Title: RPB5 – DNA-directed RNA polymerases I, II, and III subunit RPABC1, Saccharomyces cerevisiae [P20434]

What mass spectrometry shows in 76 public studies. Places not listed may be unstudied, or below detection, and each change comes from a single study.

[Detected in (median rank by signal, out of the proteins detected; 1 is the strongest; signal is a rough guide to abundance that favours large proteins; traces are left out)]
cultured cells: #990 of 3300 (67 studies, middle half 750 to 1300)
colonies: #1300 of 2500 (1 study)

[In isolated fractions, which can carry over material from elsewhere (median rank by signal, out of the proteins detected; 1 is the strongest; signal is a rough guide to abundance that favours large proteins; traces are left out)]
cultured cells, 78,000 g pellet: #280 of 2800 (1 study)
cultured cells, 24,000 g pellet: #310 of 3400 (1 study)
cultured cells, 12,000 g pellet: #360 of 3600 (1 study)
cultured cells, pellet fraction (high molecular weight complexes): #180 of 830 (1 study)
cultured cells, 6,000 g pellet: #530 of 4000 (1 study)
cultured cells, chromatin: #570 of 4300 (2 studies, 280 to 860)
cultured cells, cytosol: #520 of 2600 (1 study)
cultured cells, 1,000 g pellet: #710 of 3900 (1 study)
cultured cells, crude membranes: #790 of 3500 (1 study)
cultured cells, 3,000 g pellet: #890 of 3900 (1 study)
cultured cells, nucleus: #830 of 3400 (2 studies, 680 to 970)
cultured cells, mitochondria: #830 of 3000 (1 study)

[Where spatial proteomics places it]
nucleus: yeast cells

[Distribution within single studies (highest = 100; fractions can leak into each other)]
fractions of cultured cells: whole 100, crude membranes 69, ER membranes, Rtn1 immunoisolation 49, carbonate-washed membranes 15
fractions of cultured cells: 24,000 g pellet 100, 78,000 g pellet 99, 12,000 g pellet 87, 6,000 g pellet 74, down to 3,000 g pellet 43

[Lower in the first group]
wild-type Saccharomyces cerevisiae cells grown in SCD medium; tunicamycin (4 h) vs untreated: 1.7-fold (n=4)
soluble fraction of Saccharomyces cerevisiae cultures; 37 °C for 30 min then recovery at 25 °C vs 25 °C: 1.8-fold (n=3)
chromatin fraction of alpha-factor G1-arrested Saccharomyces cerevisiae cells; Zeocin vs untreated, in wild-type cells: 2-fold (n=3)

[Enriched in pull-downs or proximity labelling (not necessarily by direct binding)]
TAP-tag purifications from Saccharomyces cerevisiae cells vs total protein extract of Saccharomyces cerevisiae cells; Dhh1-TAP pull-down vs total extract: quantified only in Dhh1 pull-down (n=3)
TAP-tag purifications from Saccharomyces cerevisiae cells vs total protein extract of Saccharomyces cerevisiae cells; Lsm1-TAP pull-down vs total extract: quantified only in Lsm1 pull-down (n=3)
anti-GFP pull-downs from Saccharomyces cerevisiae cells; GFP-Psf2 pull-down vs untagged control, hydroxyurea-arrested S phase: 2-fold (n=3)
GFP-Trap pull-downs from baker's yeast cells; Pwp2-GFP pull-down vs GFP alone, both with empty vector: quantified only in Pwp2 ev (n=4)
GFP-Trap pull-downs from baker's yeast cells; Pwp2-GFP pull-down vs GFP alone, both with b2-DHFR clogger induced: quantified only in Pwp2 clogger (n=4)
GFP-Trap pull-downs from baker's yeast cells; Utp18-GFP pull-down vs GFP alone, both with b2-DHFR clogger induced: quantified only in Utp18 clogger (n=4)
anti-EWSR1 immunoprecipitates from Saccharomyces cerevisiae cells; EWS::FLI1-expressing cells vs empty plasmid cells, anti-EWSR1 pull-down: 2.1-fold (n=3)

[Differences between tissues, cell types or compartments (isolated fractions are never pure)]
high-speed sedimentation fractions of cross-linked lysate of Saccharomyces cerevisiae cells expressing Myc-tagged Tpk3; pellet vs supernatant fraction, unstressed: 8-fold higher (n=3)
Saccharomyces cerevisiae cells expressing Elo3 bait grown in SCD complete medium; Elo3-isolated ER membranes vs whole cell lysate: 2.6-fold lower (n=3)
Saccharomyces cerevisiae cells expressing Rtn1 bait grown in SCD complete medium; Rtn1-isolated ER membranes vs whole cell lysate: 2.7-fold lower (n=3)